**Serum amino acids in adults with non-PSC cirrhosis compared with healthy living liver donors**

Peripheral venous serum was collected during surgery from adults with cirrhosis caused by liver diseases other than primary sclerosing cholangitis who were undergoing liver transplantation, and from healthy living liver donors. Amino acids and related amines were quantified by targeted LC-MS/MS. The liver clears aromatic amino acids and runs the transsulfuration pathway, so both tend to be disturbed when liver function is lost.

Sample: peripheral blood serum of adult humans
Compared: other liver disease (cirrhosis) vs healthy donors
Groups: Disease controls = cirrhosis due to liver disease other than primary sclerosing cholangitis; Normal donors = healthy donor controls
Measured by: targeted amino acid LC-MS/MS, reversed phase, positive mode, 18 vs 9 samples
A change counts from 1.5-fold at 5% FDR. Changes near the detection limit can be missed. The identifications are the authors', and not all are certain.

Of 38 compounds tested, 3 were higher and none lower in “Disease controls” than in “Normal donors”.

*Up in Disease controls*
Ethanolamine: 2.8x, q=0.007; Tyrosine: 2.7x, q=0.009; Cystathionine: 2.4x, q=0.04.

Tyrosine is higher in cirrhosis, consistent with reduced hepatic breakdown of aromatic amino acids in end-stage liver disease. Cystathionine, an intermediate of the liver-centred transsulfuration pathway from methionine to cysteine, also rises, as does ethanolamine. The patients were at the point of transplantation, so these differences reflect advanced disease and may be influenced by their medication and nutrition.